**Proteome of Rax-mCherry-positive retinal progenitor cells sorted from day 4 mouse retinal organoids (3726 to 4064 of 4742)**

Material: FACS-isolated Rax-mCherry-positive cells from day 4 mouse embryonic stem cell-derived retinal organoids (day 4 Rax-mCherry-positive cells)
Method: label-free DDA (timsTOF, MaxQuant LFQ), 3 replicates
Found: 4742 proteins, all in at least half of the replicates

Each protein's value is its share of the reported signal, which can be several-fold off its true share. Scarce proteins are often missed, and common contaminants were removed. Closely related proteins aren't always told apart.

| Gene | Name | Amount (ppm) | Seen in |
| --- | --- | --- | --- |
| Hexa | Beta-hexosaminidase subunit alpha | 9.1 | 3/3 |
| Etfdh | Electron transfer flavoprotein-ubiquinone oxidoreductase, mitochondrial | 9.1 | 3/3 |
| Sirt6 | NAD-dependent protein deacylase sirtuin-6 | 9.1 | 3/3 |
| Ten1 | CST complex subunit TEN1 | 9.1 | 3/3 |
| Galnt7 | N-acetylgalactosaminyltransferase 7 | 9 | 3/3 |
| Prr36 | Proline rich 36 | 9 | 3/3 |
| Stxbp6 | Syntaxin-binding protein 6 | 9 | 3/3 |
| Setx | Probable helicase senataxin | 9 | 3/3 |
| Gigyf1 | GRB10-interacting GYF protein 1 | 9 | 3/3 |
| Hccs | Holocytochrome c-type synthase | 9 | 3/3 |
| Tbk1 | Serine/threonine-protein kinase TBK1 | 9 | 3/3 |
| Haspin | Serine/threonine-protein kinase haspin | 9 | 3/3 |
| Diablo | Diablo IAP-binding mitochondrial protein | 9 | 3/3 |
| Fam91a1 | Protein FAM91A1 | 9 | 3/3 |
| Ptov1 | Prostate tumor-overexpressed gene 1 protein homolog | 9 | 3/3 |
| Rpp25l | Ribonuclease P protein subunit p25-like protein | 9 | 3/3 |
| Adck1 | AarF domain-containing protein kinase 1 | 9 | 3/3 |
| Ccna2 | Cyclin-A2 | 9 | 3/3 |
| Reps1 | RalBP1-associated Eps domain-containing protein 1 | 9 | 3/3 |
| Supt3 | SPT3, SAGA and STAGA complex component | 8.9 | 3/3 |
| Nsl1 | Kinetochore-associated protein NSL1 homolog | 8.9 | 3/3 |
| Dcp2 | m7GpppN-mRNA hydrolase | 8.9 | 3/3 |
| Trappc5 | Trafficking protein particle complex subunit 5 | 8.9 | 3/3 |
| Aktip | AKT-interacting protein | 8.9 | 3/3 |
| Rcbtb1 | RCC1 and BTB domain-containing protein 1 | 8.9 | 3/3 |
| Sh2b1 | SH2B adapter protein 1 | 8.9 | 3/3 |
| Q91V76 | Ester hydrolase C11orf54 homolog | 8.9 | 3/3 |
| Mrpl51 | Large ribosomal subunit protein mL51 | 8.9 | 3/3 |
| Thap11 | THAP domain-containing protein 11 | 8.8 | 3/3 |
| Ube2g2 | Ubiquitin-conjugating enzyme E2 G2 | 8.8 | 3/3 |
| Gmppa | Mannose-1-phosphate guanylyltransferase regulatory subunit alpha | 8.8 | 3/3 |
| Rab21 | Ras-related protein Rab-21 | 8.8 | 3/3 |
| Unk | RING finger protein unkempt homolog | 8.8 | 3/3 |
| Flot1 | Flotillin-1 | 8.8 | 3/3 |
| Polr3d | DNA-directed RNA polymerase III subunit RPC4 | 8.8 | 3/3 |
| Med22 | Mediator of RNA polymerase II transcription subunit 22 | 8.8 | 3/3 |
| Heatr5b | HEAT repeat-containing protein 5B | 8.8 | 3/3 |
| Pxn | Paxillin | 8.8 | 3/3 |
| Nom1 | Nucleolar MIF4G domain-containing protein 1 | 8.7 | 3/3 |
| Cdk13 | Cyclin-dependent kinase 13 | 8.7 | 3/3 |
| Rps6ka5 | Ribosomal protein S6 kinase alpha-5 | 8.7 | 3/3 |
| Pnpo | Pyridoxine-5'-phosphate oxidase | 8.7 | 3/3 |
| Rhot2 | Mitochondrial Rho GTPase 2 | 8.7 | 3/3 |
| Ugp2 | UTP--glucose-1-phosphate uridylyltransferase | 8.7 | 3/3 |
| Atad2 | ATPase family AAA domain-containing protein 2 | 8.7 | 3/3 |
| Tcf3 | Transcription factor E2-alpha | 8.7 | 3/3 |
| Timm10 | Mitochondrial import inner membrane translocase subunit Tim10 | 8.7 | 3/3 |
| Ric8b | Chaperone Ric-8B | 8.7 | 3/3 |
| Zfp646 | Zinc finger protein 646 | 8.7 | 3/3 |
| Eral1 | GTPase Era, mitochondrial | 8.7 | 3/3 |
| Ghitm | Growth hormone-inducible transmembrane protein | 8.7 | 3/3 |
| Enpp3 | Ectonucleotide pyrophosphatase/phosphodiesterase family member 3 | 8.6 | 3/3 |
| Gtse1 | G2 and S phase-expressed protein 1 | 8.6 | 3/3 |
| Gemin2 | Gem-associated protein 2 | 8.6 | 3/3 |
| Mtch1 | Mitochondrial carrier homolog 1 | 8.6 | 3/3 |
| Q3U6N9 | UPF0488 protein C8orf33 homolog | 8.6 | 3/3 |
| Espl1 | Separin | 8.6 | 3/3 |
| Psmc3ip | Homologous-pairing protein 2 homolog | 8.6 | 3/3 |
| Mtmr3 | Phosphatidylinositol-3,5-bisphosphate 3-phosphatase MTMR3 | 8.6 | 3/3 |
| Fahd2a | Oxaloacetate tautomerase Fahd2a, mitochondrial | 8.6 | 3/3 |
| Emc10 | ER membrane protein complex subunit 10 | 8.6 | 3/3 |
| Slc25a10 | Mitochondrial dicarboxylate carrier | 8.6 | 3/3 |
| Lipa | Lysosomal acid lipase/cholesteryl ester hydrolase | 8.6 | 3/3 |
| Cfap418 | Cilia- and flagella-associated protein 418 | 8.5 | 3/3 |
| Cog1 | Conserved oligomeric Golgi complex subunit 1 | 8.5 | 3/3 |
| Sh3glb1 | Endophilin-B1 | 8.5 | 3/3 |
| Dhdh | Trans-1,2-dihydrobenzene-1,2-diol dehydrogenase | 8.5 | 3/3 |
| Dcaf1 | DDB1- and CUL4-associated factor 1 | 8.5 | 3/3 |
| Lef1 | Lymphoid enhancer-binding factor 1 | 8.5 | 3/3 |
| Hpcal1 | Hippocalcin-like protein 1 | 8.5 | 3/3 |
| Arid1b | AT-rich interactive domain-containing protein 1B | 8.5 | 3/3 |
| Rabep2 | Rab GTPase-binding effector protein 2 | 8.5 | 3/3 |
| Cenpf | Centromere protein F | 8.5 | 3/3 |
| Tpgs1 | Tubulin polyglutamylase complex subunit 1 | 8.5 | 3/3 |
| Nek3 | Serine/threonine-protein kinase Nek3 | 8.5 | 3/3 |
| Nde1 | Nuclear distribution protein nudE homolog 1 | 8.5 | 3/3 |
| Surf1 | Surfeit locus protein 1 | 8.5 | 3/3 |
| Mrpl17 | Large ribosomal subunit protein bL17m | 8.4 | 3/3 |
| Kbtbd8 | Kelch repeat and BTB domain-containing protein 8 | 8.4 | 3/3 |
| Acbd3 | Golgi resident protein GCP60 | 8.4 | 3/3 |
| Guf1 | Translation factor Guf1, mitochondrial | 8.4 | 3/3 |
| Cradd | Death domain-containing protein CRADD | 8.4 | 3/3 |
| Mrgbp | MRG/MORF4L-binding protein | 8.4 | 3/3 |
| Pigx | GPI alpha-1,4-mannosyltransferase I, stabilizing subunit | 8.4 | 3/3 |
| Pcf11 | Pre-mRNA cleavage complex 2 protein Pcf11 | 8.4 | 3/3 |
| Cadm1 | Cell adhesion molecule 1 | 8.4 | 3/3 |
| Pla2g12a | Group XIIA secretory phospholipase A2 | 8.3 | 3/3 |
| Q3TTL0 | Uncharacterized protein C3orf38 homolog | 8.3 | 3/3 |
| Septin8 | Septin-8 | 8.3 | 3/3 |
| Trappc8 | Trafficking protein particle complex 8 | 8.3 | 3/3 |
| Aftph | Aftiphilin | 8.3 | 3/3 |
| Fech | Ferrochelatase, mitochondrial | 8.3 | 3/3 |
| Eif4ebp2 | Eukaryotic translation initiation factor 4E-binding protein 2 | 8.3 | 3/3 |
| Trappc11 | Trafficking protein particle complex subunit 11 | 8.3 | 3/3 |
| Dhx8 | ATP-dependent RNA helicase DHX8 | 8.3 | 3/3 |
| Vps33a | Vacuolar protein sorting-associated protein 33A | 8.3 | 3/3 |
| Csnk1e | Casein kinase I isoform epsilon | 8.3 | 3/3 |
| Smarcc2 | SWI/SNF complex subunit SMARCC2 | 8.3 | 3/3 |
| Pmm1 | Phosphomannomutase 1 | 8.3 | 3/3 |
| Dph5 | Diphthine methyl ester synthase | 8.3 | 3/3 |
| Tmem33 | Transmembrane protein 33 | 8.3 | 3/3 |
| Capg | Macrophage-capping protein | 8.3 | 3/3 |
| Abraxas2 | BRISC complex subunit Abraxas 2 | 8.3 | 3/3 |
| Wac | WW domain-containing adapter protein with coiled-coil | 8.3 | 3/3 |
| Klhdc4 | Kelch domain-containing protein 4 | 8.2 | 3/3 |
| Malsu1 | Mitochondrial assembly of ribosomal large subunit protein 1 | 8.2 | 3/3 |
| Pank2 | Pantothenate kinase 2, mitochondrial | 8.2 | 3/3 |
| Agrn | Agrin | 8.2 | 3/3 |
| Ice2 | Little elongation complex subunit 2 | 8.2 | 3/3 |
| Pcyt1a/Pcyt1b | Choline-phosphate cytidylyltransferase A | 8.2 | 3/3 |
| Ube2j1 | Ubiquitin-conjugating enzyme E2 J1 | 8.2 | 3/3 |
| Cyp20a1 | Cytochrome P450 20A1 | 8.2 | 3/3 |
| Ftsj1 | tRNA (cytidine(32)/guanosine(34)-2'-O)-methyltransferase | 8.2 | 3/3 |
| Zfx | Zinc finger X-chromosomal protein | 8.2 | 3/3 |
| Mmaa | Methylmalonic aciduria type A homolog, mitochondrial | 8.2 | 3/3 |
| Ormdl2 | ORM1-like protein 2 | 8.1 | 3/3 |
| Stxbp3 | Syntaxin-binding protein 3 | 8.1 | 3/3 |
| Akt1s1 | Proline-rich AKT1 substrate 1 | 8.1 | 3/3 |
| Tmx2 | Thioredoxin-related transmembrane protein 2 | 8.1 | 3/3 |
| Trmt44 | Probable tRNA (uracil-O(2)-)-methyltransferase | 8.1 | 3/3 |
| Fignl1 | Fidgetin-like protein 1 | 8.1 | 3/3 |
| Chmp1a | Charged multivesicular body protein 1a | 8.1 | 3/3 |
| Rcor1 | REST corepressor 1 | 8.1 | 3/3 |
| Gm14295 | Novel KRAB box and zinc finger, C2H2 type domain containing protein | 8.1 | 3/3 |
| Myo1c | Unconventional myosin-Ic | 8.1 | 3/3 |
| Snx18 | Sorting nexin-18 | 8.1 | 3/3 |
| Zeb2 | Zinc finger E-box-binding homeobox 2 | 8.1 | 3/3 |
| L2hgdh | L-2-hydroxyglutarate dehydrogenase, mitochondrial | 8 | 3/3 |
| Dusp12 | Dual specificity protein phosphatase 12 | 8 | 3/3 |
| Rxrb/Rxra/Rxrg | Retinoic acid receptor RXR-beta | 8 | 3/3 |
| Akirin2 | Akirin-2 | 8 | 3/3 |
| Commd4 | COMM domain-containing protein 4 | 8 | 3/3 |
| Kmt2b | Histone-lysine N-methyltransferase 2B | 8 | 3/3 |
| Prp4k | Serine/threonine-protein kinase PRP4 homolog | 8 | 3/3 |
| Znf787 | Zinc finger protein 787 | 8 | 3/3 |
| Ndufaf2 | NADH dehydrogenase [ubiquinone] 1 alpha subcomplex assembly factor 2 | 8 | 3/3 |
| Apmap | Adipocyte plasma membrane-associated protein | 8 | 3/3 |
| Chmp2b | Charged multivesicular body protein 2b | 8 | 3/3 |
| Pbx2 | Pre-B-cell leukemia transcription factor 2 | 8 | 3/3 |
| Txnrd2 | Thioredoxin reductase 2, mitochondrial | 7.9 | 3/3 |
| Washc2 | WASH complex subunit 2 | 7.9 | 3/3 |
| Gnpda2 | Glucosamine-6-phosphate deaminase 2 | 7.9 | 3/3 |
| Tulp3 | Tubby-related protein 3 | 7.9 | 3/3 |
| Pdcd2 | Programmed cell death protein 2 | 7.9 | 3/3 |
| Gna11 | Guanine nucleotide-binding protein subunit alpha-11 | 7.9 | 3/3 |
| Ifitm2/Ifitm3 | Interferon-induced transmembrane protein 2 | 7.9 | 3/3 |
| Irs4 | Insulin receptor substrate 4 | 7.9 | 3/3 |
| Gale | UDP-glucose 4-epimerase | 7.9 | 3/3 |
| Mfge8 | Lactadherin | 7.9 | 3/3 |
| Pkdrej | Polycystin family receptor for egg jelly | 7.8 | 3/3 |
| Nipbl | Nipped-B-like protein | 7.8 | 3/3 |
| Rbmxl2 |  | 7.8 | 3/3 |
| Bcap31 | B-cell receptor-associated protein 31 | 7.8 | 3/3 |
| Cfap298 | Cilia- and flagella-associated protein 298 | 7.8 | 3/3 |
| Tradd | Tumor necrosis factor receptor type 1-associated DEATH domain protein | 7.8 | 3/3 |
| Ears2 | Nondiscriminating glutamyl-tRNA synthetase EARS2, mitochondrial | 7.8 | 3/3 |
| Ift122 | Intraflagellar transport protein 122 homolog | 7.8 | 3/3 |
| Ppp1r12a | Protein phosphatase 1 regulatory subunit 12A | 7.8 | 3/3 |
| Shcbp1 | SHC SH2 domain-binding protein 1 | 7.8 | 3/3 |
| Gdpd1 | Lysophospholipase D GDPD1 | 7.8 | 3/3 |
| Gnaq | Guanine nucleotide-binding protein G(q) subunit alpha | 7.8 | 3/3 |
| Xpo6 | Exportin-6 | 7.8 | 3/3 |
| Plekhf1 | Pleckstrin homology domain-containing family F member 1 | 7.7 | 3/3 |
| Ppp6r1 | Serine/threonine-protein phosphatase 6 regulatory subunit 1 | 7.7 | 3/3 |
| Pofut2 | GDP-fucose protein O-fucosyltransferase 2 | 7.7 | 3/3 |
| Fam111a | Serine protease FAM111A | 7.7 | 3/3 |
| Mex3c | RNA-binding E3 ubiquitin-protein ligase MEX3C | 7.7 | 3/3 |
| Nars2 | Asparaginyl-tRNA synthetase | 7.7 | 3/3 |
| Itpk1 | Inositol-tetrakisphosphate 1-kinase | 7.7 | 3/3 |
| Cttnbp2nl | CTTNBP2 N-terminal-like protein | 7.6 | 3/3 |
| Ndufaf1 | Complex I intermediate-associated protein 30, mitochondrial | 7.6 | 3/3 |
| Ap3d1 | AP-3 complex subunit delta-1 | 7.6 | 3/3 |
| Trim25 | E3 ubiquitin/ISG15 ligase TRIM25 | 7.6 | 3/3 |
| Ndufb1 | NADH dehydrogenase [ubiquinone] 1 beta subcomplex subunit 1 | 7.6 | 3/3 |
| Mrm3 | rRNA methyltransferase 3, mitochondrial | 7.6 | 3/3 |
| P3h2 | Prolyl 3-hydroxylase 2 | 7.6 | 3/3 |
| Zbtb33 | Transcriptional regulator Kaiso | 7.6 | 3/3 |
| Mpp2 | MAGUK p55 subfamily member 2 | 7.6 | 3/3 |
| Znf598 | E3 ubiquitin-protein ligase ZNF598 | 7.5 | 3/3 |
| Setdb1 | Histone-lysine N-methyltransferase SETDB1 | 7.5 | 3/3 |
| Dtd2 | D-aminoacyl-tRNA deacylase 2 | 7.5 | 3/3 |
| Gbe1 | 1,4-alpha-glucan-branching enzyme | 7.5 | 3/3 |
| Sac3d1 | SAC3 domain-containing protein 1 | 7.5 | 3/3 |
| Cnp | 2',3'-cyclic-nucleotide 3'-phosphodiesterase | 7.5 | 3/3 |
| Dhrs13 | Dehydrogenase/reductase SDR family member 13 | 7.5 | 3/3 |
| Lrrc41 | Leucine-rich repeat-containing protein 41 | 7.5 | 3/3 |
| Rnf25 | E3 ubiquitin-protein ligase RNF25 | 7.4 | 3/3 |
| Gle1 | mRNA export factor GLE1 | 7.4 | 3/3 |
| Coq9 | Ubiquinone biosynthesis protein COQ9, mitochondrial | 7.4 | 3/3 |
| Rbm38/Rbm24 | RNA-binding protein 38 | 7.4 | 3/3 |
| Ahcyl2 | Putative adenosylhomocysteinase 3 | 7.4 | 3/3 |
| Ctbs | Di-N-acetylchitobiase | 7.4 | 3/3 |
| Ca14 | Carbonic anhydrase 14 | 7.4 | 3/3 |
| Timm10b | Mitochondrial import inner membrane translocase subunit Tim10 B | 7.4 | 3/3 |
| Elf2 | ETS-related transcription factor Elf-2 | 7.3 | 3/3 |
| Lsg1 | Large subunit GTPase 1 homolog | 7.3 | 3/3 |
| Fhod1 | FH1/FH2 domain-containing protein 1 | 7.3 | 3/3 |
| Pnn | Pinin | 7.3 | 3/3 |
| Wbp11 | WW domain-binding protein 11 | 7.3 | 3/3 |
| Zfp217 | Zinc finger protein 217 | 7.3 | 3/3 |
| Skic3 | Superkiller complex protein 3 | 7.3 | 3/3 |
| Meak7 | MTOR-associated protein MEAK7 | 7.3 | 3/3 |
| Arhgef18 | Rho guanine nucleotide exchange factor 18 | 7.3 | 3/3 |
| Scube2 | Signal peptide, CUB and EGF-like domain-containing protein 2 | 7.3 | 3/3 |
| Zfpl1 | Zinc finger protein-like 1 | 7.3 | 3/3 |
| Vps35l | VPS35 endosomal protein-sorting factor-like | 7.3 | 3/3 |
| Exoc5 | Exocyst complex component 5 | 7.3 | 3/3 |
| Chmp7 | Charged multivesicular body protein 7 | 7.3 | 3/3 |
| Cdkn2aipnl | CDKN2AIP N-terminal-like protein | 7.3 | 3/3 |
| Naa38 | N-alpha-acetyltransferase 38, NatC auxiliary subunit | 7.2 | 3/3 |
| Vcpkmt | Protein N-lysine methyltransferase METTL21D | 7.2 | 3/3 |
| Ptcd2 | Pentatricopeptide repeat-containing protein 2, mitochondrial | 7.2 | 3/3 |
| Arnt | Aryl hydrocarbon receptor nuclear translocator | 7.2 | 3/3 |
| Kif21a | Kinesin-like protein KIF21A | 7.2 | 3/3 |
| Tmed5 | Transmembrane emp24 domain-containing protein 5 | 7.2 | 3/3 |
| Prorp | Mitochondrial ribonuclease P catalytic subunit | 7.2 | 3/3 |
| Pts | 6-pyruvoyl tetrahydrobiopterin synthase | 7.2 | 3/3 |
| Asb3 | Ankyrin repeat and SOCS box protein 3 | 7.2 | 3/3 |
| Gpc3 | Glypican-3 | 7.2 | 3/3 |
| Rpp38 | Ribonuclease P protein subunit p38 | 7.1 | 3/3 |
| Arfip2 | Arfaptin-2 | 7.1 | 3/3 |
| Ska1 | SKA complex subunit 1 | 7.1 | 3/3 |
| Ech1 | Delta(3,5)-Delta(2,4)-dienoyl-CoA isomerase, mitochondrial | 7.1 | 3/3 |
| Foxk2 | Forkhead box protein K2 | 7.1 | 3/3 |
| Zscan26 | Zinc finger and SCAN domain-containing protein 26 | 7.1 | 3/3 |
| Src | Proto-oncogene tyrosine-protein kinase Src | 7.1 | 3/3 |
| Rtn4ip1 | NAD(P)H oxidoreductase RTN4IP1, mitochondrial | 7.1 | 3/3 |
| Cst3 | Cystatin-C | 7.1 | 3/3 |
| Q6PIU9 | Uncharacterized protein FLJ45252 homolog | 7.1 | 3/3 |
| Araf | Serine/threonine-protein kinase A-Raf | 7.1 | 3/3 |
| Aplp2 | Amyloid beta precursor like protein 2 | 7 | 3/3 |
| Bnip3l | BCL2/adenovirus E1B 19 kDa protein-interacting protein 3-like | 7 | 3/3 |
| Dusp3 | Dual specificity protein phosphatase 3 | 7 | 3/3 |
| Znf518b | Zinc finger protein 518B | 7 | 3/3 |
| Cd81 | CD81 antigen | 7 | 3/3 |
| Smg6 | Telomerase-binding protein EST1A | 7 | 3/3 |
| Cenpu | Centromere protein U | 7 | 3/3 |
| Os9 | Protein OS-9 | 7 | 3/3 |
| Mutyh | Adenine DNA glycosylase | 7 | 3/3 |
| Glipr2 | Golgi-associated plant pathogenesis-related protein 1 | 6.9 | 3/3 |
| Selenoi | Ethanolaminephosphotransferase 1 | 6.9 | 3/3 |
| Rtkn2 | Rhotekin-2 | 6.9 | 3/3 |
| Pym1 | Partner of Y14 and mago | 6.9 | 3/3 |
| Prr12 | Proline-rich protein 12 | 6.9 | 3/3 |
| Riok1 | Serine/threonine-protein kinase RIO1 | 6.9 | 3/3 |
| Zfp36l1 | mRNA decay activator protein ZFP36L1 | 6.9 | 3/3 |
| Trappc2 | Trafficking protein particle complex subunit 2 | 6.9 | 3/3 |
| Znf865 | Zinc finger protein 865 | 6.9 | 3/3 |
| Wdr35 | WD repeat-containing protein 35 | 6.9 | 3/3 |
| Otud5 | OTU domain-containing protein 5 | 6.9 | 3/3 |
| Rnf220 | E3 ubiquitin-protein ligase Rnf220 | 6.9 | 3/3 |
| Evl | Ena/VASP-like protein | 6.9 | 3/3 |
| Snx17 | Sorting nexin-17 | 6.9 | 3/3 |
| Taf2 | Transcription initiation factor TFIID subunit 2 | 6.9 | 3/3 |
| Phc1 | Polyhomeotic-like protein 1 | 6.9 | 3/3 |
| Spryd4 | SPRY domain-containing protein 4 | 6.8 | 3/3 |
| Braf | Serine/threonine-protein kinase B-raf | 6.8 | 3/3 |
| Gstcd | Glutathione S-transferase C-terminal domain-containing protein | 6.8 | 3/3 |
| Gabpb2 | GA-binding protein subunit beta-2 | 6.8 | 3/3 |
| Mrps33 | Small ribosomal subunit protein mS33 | 6.8 | 3/3 |
| Rassf2 | Ras association domain-containing protein 2 | 6.8 | 3/3 |
| Cyhr1 | Cysteine and histidine-rich protein 1 | 6.8 | 3/3 |
| Rfx1 | MHC class II regulatory factor RFX1 | 6.8 | 3/3 |
| Git2 | ARF GTPase-activating protein GIT2 | 6.8 | 3/3 |
| Dhx35 | Probable ATP-dependent RNA helicase DHX35 | 6.8 | 3/3 |
| Kdm2b | Lysine-specific demethylase 2B | 6.8 | 3/3 |
| Tox3 | TOX high mobility group box family member 3 | 6.8 | 3/3 |
| Selenot | Thioredoxin reductase-like selenoprotein T | 6.7 | 3/3 |
| Purb | Transcriptional regulator protein Pur-beta | 6.7 | 3/3 |
| Gphn | Gephyrin | 6.7 | 3/3 |
| Polr2f | DNA-directed RNA polymerases I, II, and III subunit RPABC2 | 6.7 | 3/3 |
| Mtif2 | Translation initiation factor IF-2, mitochondrial | 6.7 | 3/3 |
| Vars2 | Valine--tRNA ligase, mitochondrial | 6.7 | 3/3 |
| Ncapg2 | Condensin-2 complex subunit G2 | 6.7 | 3/3 |
| Gnao1 | Guanine nucleotide-binding protein G(o) subunit alpha | 6.7 | 3/3 |
| Chm | Rab proteins geranylgeranyltransferase component A 1 | 6.7 | 3/3 |
| Pias3 | E3 SUMO-protein ligase PIAS3 | 6.7 | 3/3 |
| Fbxo3 | F-box only protein 3 | 6.7 | 3/3 |
| Phf8 | Histone lysine demethylase PHF8 | 6.6 | 3/3 |
| Golm2 | Protein GOLM2 | 6.6 | 3/3 |
| Ing2 | Inhibitor of growth protein 2 | 6.6 | 3/3 |
| Inpp5f | Phosphatidylinositide phosphatase SAC2 | 6.6 | 3/3 |
| Gga3 | ADP-ribosylation factor-binding protein GGA3 | 6.6 | 2/3 |
| Nusap1 | Nucleolar and spindle-associated protein 1 | 6.6 | 3/3 |
| Smg9 | Nonsense-mediated mRNA decay factor SMG9 | 6.6 | 3/3 |
| Grpel2 | GrpE protein homolog 2, mitochondrial | 6.6 | 3/3 |
| Pten | Phosphatidylinositol 3,4,5-trisphosphate 3-phosphatase and dual-specificity protein phosphatase PTEN | 6.6 | 3/3 |
| Brd4 | Bromodomain-containing protein 4 | 6.6 | 3/3 |
| Dus2 | tRNA-dihydrouridine(20) synthase [NAD(P)+]-like | 6.6 | 3/3 |
| Polr3h | DNA-directed RNA polymerase III subunit RPC8 | 6.6 | 3/3 |
| Ift172 | Intraflagellar transport protein 172 homolog | 6.6 | 3/3 |
| Rragc | Ras-related GTP-binding protein C | 6.6 | 3/3 |
| Gatb | Glutamyl-tRNA(Gln) amidotransferase subunit B, mitochondrial | 6.6 | 3/3 |
| Irf2bpl | Probable E3 ubiquitin-protein ligase IRF2BPL | 6.6 | 3/3 |
| Cdc42ep4 | Cdc42 effector protein 4 | 6.6 | 3/3 |
| Znhit3 | Zinc finger HIT domain-containing protein 3 | 6.5 | 3/3 |
| Pias2 | E3 SUMO-protein ligase PIAS2 | 6.5 | 3/3 |
| Oxsm | 3-oxoacyl-[acyl-carrier-protein] synthase, mitochondrial | 6.5 | 3/3 |
| Znf131 | Zinc finger protein 131 | 6.5 | 3/3 |
| Pou3f1/Pou3f3 | POU domain, class 3, transcription factor 1 | 6.5 | 3/3 |
| Ttc3 | E3 ubiquitin-protein ligase TTC3 | 6.5 | 3/3 |
| Znf655 | Zinc finger protein 655 | 6.5 | 3/3 |
| Prmt6 | Protein arginine N-methyltransferase 6 | 6.5 | 3/3 |
| Tspo | Translocator protein | 6.5 | 3/3 |
| Ncor1 | Nuclear receptor corepressor 1 | 6.5 | 3/3 |
| Trabd | TraB domain-containing protein | 6.5 | 3/3 |
| Mtnd4 | NADH-ubiquinone oxidoreductase chain 4 | 6.5 | 3/3 |
| Gmnn | Geminin | 6.5 | 3/3 |
| Mpg | DNA-3-methyladenine glycosylase | 6.5 | 3/3 |
| Wdtc1 | WD and tetratricopeptide repeats protein 1 | 6.4 | 3/3 |
| Rbm33 | RNA-binding protein 33 | 6.4 | 3/3 |
| Dctn5 | Dynactin subunit 5 | 6.4 | 3/3 |
| Prom1 | Prominin-1 | 6.4 | 3/3 |
| Ca4 | Carbonic anhydrase 4 | 6.4 | 3/3 |
| Vps72 | Vacuolar protein sorting-associated protein 72 homolog | 6.4 | 3/3 |
| Brca1 | Breast cancer type 1 susceptibility protein homolog | 6.4 | 3/3 |
| Hsd17b7 | 3-keto-steroid reductase/17-beta-hydroxysteroid dehydrogenase 7 | 6.4 | 3/3 |
| Wrn | Bifunctional 3'-5' exonuclease/ATP-dependent helicase WRN | 6.4 | 3/3 |
| Trit1 | tRNA dimethylallyltransferase | 6.3 | 3/3 |
| Tsen2 | tRNA-splicing endonuclease subunit Sen2 | 6.3 | 3/3 |
| Pycard | Apoptosis-associated speck-like protein containing a CARD | 6.3 | 3/3 |
| Jund | Transcription factor JunD | 6.3 | 3/3 |
| Ambra1 | Activating molecule in BECN1-regulated autophagy protein 1 | 6.3 | 3/3 |
| Mapk8ip3 | C-Jun-amino-terminal kinase-interacting protein 3 | 6.3 | 3/3 |
| Shprh | E3 ubiquitin-protein ligase SHPRH | 6.3 | 3/3 |
| Tut7 | Terminal uridylyltransferase 7 | 6.3 | 3/3 |
| Usp36 | Ubiquitin carboxyl-terminal hydrolase 36 | 6.3 | 3/3 |
| Cenpk | Centromere protein K | 6.3 | 3/3 |
| Mcrs1 | Microspherule protein 1 | 6.3 | 3/3 |
| Selenow | Selenoprotein W | 6.3 | 3/3 |
| 1110059E24Rik | Uncharacterized protein C9orf85 homolog | 6.2 | 3/3 |
| Ufm1 | Ubiquitin-fold modifier 1 | 6.2 | 3/3 |
| Stam2 | Signal transducing adapter molecule 2 | 6.2 | 3/3 |
| Gatad1 | GATA zinc finger domain-containing protein 1 | 6.2 | 3/3 |
| Prpf38a | Pre-mRNA-splicing factor 38A | 6.2 | 3/3 |
| Tarbp1 | tRNA (guanosine(18)-2'-O)-methyltransferase TARBP1 | 6.2 | 3/3 |
| Ptprs | Receptor-type tyrosine-protein phosphatase S | 6.2 | 3/3 |
| Gtf2h3 | General transcription factor IIH subunit 3 | 6.2 | 3/3 |
| Trub1 | Pseudouridylate synthase TRUB1 | 6.2 | 3/3 |